## LYS12 (Homoisocitrate dehydrogenase), Candida albicans [Q5A9D9]

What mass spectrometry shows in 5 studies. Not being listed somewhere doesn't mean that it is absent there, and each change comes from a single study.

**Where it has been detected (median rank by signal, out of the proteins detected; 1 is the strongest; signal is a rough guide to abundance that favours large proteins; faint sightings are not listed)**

- cultured cells [#300 of 3600 (3 studies, 210 to 320)]
- bone marrow-derived macrophages (Mus musculus with Candida albicans) [#1100 of 9300 (1 study)]

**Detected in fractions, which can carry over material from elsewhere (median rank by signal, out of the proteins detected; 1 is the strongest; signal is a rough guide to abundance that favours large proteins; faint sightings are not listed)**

- cultured cells, mitochondria [#100 of 2000 (1 study)]

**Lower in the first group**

- YNB-NAG vs YNB minimal medium [Candida albicans SC5314 cells]: 1.7× (n=4)
- Spider medium vs YNB minimal medium [Candida albicans SC5314 cells]: 2.9× (n=4)